## Macaca fascicularis CD44 CD44 antigen [A0A7N9IEU2]

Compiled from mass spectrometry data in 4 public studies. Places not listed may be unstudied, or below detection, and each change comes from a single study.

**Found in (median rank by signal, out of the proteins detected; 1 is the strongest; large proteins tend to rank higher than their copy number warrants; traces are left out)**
* spinal cord: no. 620 of 5200 (1 study)
* sperm: no. 960 of 1500 (1 study)
* liver: no. 2000 of 4300 (1 study)
* cerebral cortex: no. 3200 of 5300 (1 study)

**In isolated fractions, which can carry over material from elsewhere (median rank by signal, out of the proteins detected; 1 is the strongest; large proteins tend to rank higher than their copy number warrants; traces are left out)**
* cerebral cortex, synaptosomes: no. 2300 of 7900 (1 study)